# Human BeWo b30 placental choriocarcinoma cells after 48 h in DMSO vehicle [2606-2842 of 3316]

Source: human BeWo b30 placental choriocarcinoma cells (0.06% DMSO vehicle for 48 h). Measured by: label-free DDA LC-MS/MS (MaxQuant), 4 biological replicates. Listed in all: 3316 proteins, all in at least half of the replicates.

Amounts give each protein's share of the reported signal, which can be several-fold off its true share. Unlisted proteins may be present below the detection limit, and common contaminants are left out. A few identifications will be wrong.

PLXNB2: 8.3 ppm
MORC3: 8.3 ppm
BLOC1S3: 8.3 ppm
SMAD4: 8.3 ppm
TINAGL1: 8.2 ppm
TOMM22: 8.2 ppm
SLX9: 8.2 ppm
TFAP4: 8.2 ppm
SELENOS: 8.2 ppm
ADD1: 8.2 ppm
P3H2: 8.2 ppm
ACAT2: 8.1 ppm
PDZD11: 8.1 ppm
HDHD5: 8.1 ppm
WDR70: 8.1 ppm
ATG4B: 8.1 ppm
CHMP1B: 8.1 ppm
ZNF143: 8.1 ppm
C12orf57: 8.1 ppm
NKAP: 8.1 ppm
MEMO1: 8 ppm
RABGEF1: 8 ppm
PLEKHO2: 8 ppm
ARSB: 8 ppm
CCDC50: 8 ppm
WASH3P: 8 ppm
TBC1D10B: 8 ppm
RAB11FIP4: 8 ppm
IFI35: 8 ppm
RPS19BP1: 7.9 ppm
STIM1: 7.9 ppm
RPL19: 7.9 ppm
PAXIP1: 7.9 ppm
ARPC2: 7.9 ppm
MCAM: 7.9 ppm
POLB: 7.9 ppm
DUSP11: 7.9 ppm
ADSL: 7.9 ppm
PRIM1: 7.9 ppm
RNF25: 7.9 ppm
PLD3: 7.9 ppm
HIC2: 7.8 ppm
COLGALT1: 7.8 ppm
CTBP2: 7.8 ppm
WDR44: 7.8 ppm
TADA3: 7.8 ppm
DNAJB14: 7.8 ppm
GIT2: 7.8 ppm
SETD7: 7.8 ppm
DYNC1H1: 7.7 ppm
MARK2: 7.7 ppm
NOP53: 7.7 ppm
SEC23A: 7.7 ppm
EAPP: 7.7 ppm
SMARCC2: 7.7 ppm
GOSR1: 7.7 ppm
HEBP1: 7.6 ppm
RAD51AP1: 7.6 ppm
FLOT2: 7.6 ppm
STK10: 7.6 ppm
PRKAR1A: 7.6 ppm
CORO2A: 7.6 ppm
SH3BGRL: 7.6 ppm
PKP2: 7.6 ppm
GOLIM4: 7.6 ppm
FAM184B: 7.6 ppm
RBIS: 7.6 ppm
ACADSB: 7.6 ppm
BCL2L12: 7.6 ppm
ERVH48-1: 7.5 ppm
HEXA: 7.5 ppm
CENPQ: 7.5 ppm
BAIAP2: 7.5 ppm
TMUB1: 7.5 ppm
POGZ: 7.5 ppm
EPB41: 7.4 ppm
WNK1: 7.4 ppm
MIEF1: 7.4 ppm
CPSF7: 7.4 ppm
NEMF: 7.3 ppm
BLMH: 7.3 ppm
PHF23: 7.3 ppm
ARID1B: 7.3 ppm
GALT: 7.3 ppm
PARD3: 7.3 ppm
SMARCA5: 7.3 ppm
NDUFV1: 7.3 ppm
FOXK2: 7.2 ppm
APP: 7.2 ppm
RFX1: 7.2 ppm
NAA15: 7.2 ppm
TNS3: 7.2 ppm
YWHAB: 7.2 ppm
BOLA3: 7.2 ppm
EXOSC8: 7.2 ppm
PICALM: 7.2 ppm
SCPEP1: 7.1 ppm
OAT: 7.1 ppm
VPS13C: 7.1 ppm
NSDHL: 7.1 ppm
TFIP11: 7.1 ppm
DUS3L: 7 ppm
MED26: 7 ppm
PANK4: 7 ppm
EIF3D: 7 ppm
GABARAPL2: 7 ppm
ACSL3: 7 ppm
CLUH: 7 ppm
RAB35: 7 ppm
HDHD2: 6.9 ppm
RNMT: 6.9 ppm
SREK1IP1: 6.9 ppm
RPS9: 6.9 ppm
CENPH: 6.8 ppm
MYH11: 6.8 ppm
USF2: 6.8 ppm
CD63: 6.8 ppm
LARP4B: 6.8 ppm
ANKLE2: 6.8 ppm
NR2C2AP: 6.8 ppm
RANBP9: 6.8 ppm
NCOA1: 6.8 ppm
PIK3C2B: 6.8 ppm
JCAD: 6.8 ppm
CD47: 6.8 ppm
MGME1: 6.8 ppm
TAB1: 6.8 ppm
SHROOM2: 6.8 ppm
SLC38A10: 6.7 ppm
PREP: 6.7 ppm
CASC3: 6.7 ppm
FLNC: 6.7 ppm
PPP3CA: 6.7 ppm
RIMOC1: 6.6 ppm
ZNF598: 6.6 ppm
GTF3C5: 6.6 ppm
PIR: 6.6 ppm
MSL1: 6.6 ppm
RBM28: 6.6 ppm
VPS37B: 6.6 ppm
ARPIN: 6.5 ppm
JDP2: 6.5 ppm
TRADD: 6.5 ppm
GSTM3: 6.5 ppm
OTUD5: 6.5 ppm
NAF1: 6.5 ppm
SPANXN1: 6.5 ppm
RPL28: 6.5 ppm
SART3: 6.4 ppm
TTC9C: 6.4 ppm
ZNRF2: 6.4 ppm
CCDC9B: 6.4 ppm
MTHFS: 6.4 ppm
DYNC2H1: 6.4 ppm
RDH13: 6.4 ppm
EAF1: 6.4 ppm
MAPK8IP3: 6.3 ppm
DCK: 6.3 ppm
LENG1: 6.3 ppm
BCKDHA: 6.3 ppm
PUM2: 6.3 ppm
SLC29A1: 6.3 ppm
SLC7A6: 6.3 ppm
QSER1: 6.3 ppm
RPL35: 6.2 ppm
PRKDC: 6.2 ppm
SUOX: 6.2 ppm
NES: 6.2 ppm
FRG1: 6.2 ppm
BORCS7: 6.2 ppm
MYBBP1A: 6.1 ppm
GFUS: 6.1 ppm
RCC2: 6.1 ppm
AKAP9: 6.1 ppm
GLUL: 6.1 ppm
COPG1: 6.1 ppm
POLR3E: 6.1 ppm
MRFAP1: 6 ppm
PLOD2: 6 ppm
DNMT3L: 6 ppm
SEC24C: 6 ppm
TUBGCP3: 6 ppm
EFNA1: 6 ppm
NMT1: 6 ppm
ATP2A2: 6 ppm
ESYT2: 5.9 ppm
MMP14: 5.9 ppm
PTP4A2: 5.9 ppm
CEP164: 5.9 ppm
MEPCE: 5.9 ppm
SCRN2: 5.9 ppm
PMS1: 5.8 ppm
EXOSC7: 5.8 ppm
PUS1: 5.8 ppm
RBFOX2: 5.8 ppm
CRYZ: 5.8 ppm
NUP88: 5.8 ppm
BLOC1S5: 5.8 ppm
WDR89: 5.8 ppm
UGGT1: 5.8 ppm
MALSU1: 5.7 ppm
RABGAP1L: 5.7 ppm
FAM162A: 5.7 ppm
FAU: 5.7 ppm
MRM3: 5.7 ppm
MORF4L1: 5.7 ppm
CLPB: 5.7 ppm
TLE5: 5.7 ppm
RAB21: 5.7 ppm
HDDC3: 5.7 ppm
PDLIM2: 5.7 ppm
EXOC7: 5.6 ppm
ZFYVE16: 5.6 ppm
DLG3: 5.6 ppm
NVL: 5.6 ppm
JSRP1: 5.6 ppm
CASP2: 5.6 ppm
TOE1: 5.6 ppm
STK4: 5.6 ppm
UBL7: 5.6 ppm
NSMCE2: 5.6 ppm
PSMB3: 5.6 ppm
AKAP5: 5.5 ppm
SCYL2: 5.5 ppm
AHCYL1: 5.5 ppm
SUMO3: 5.5 ppm
CAMK2D: 5.5 ppm
GFER: 5.5 ppm
PRR15: 5.5 ppm
MGA: 5.5 ppm
CDK13: 5.5 ppm
GPALPP1: 5.5 ppm
PABIR1: 5.5 ppm
DNAJC5: 5.4 ppm
H2BC5: 5.4 ppm
PPP4R1: 5.4 ppm
DCUN1D5: 5.4 ppm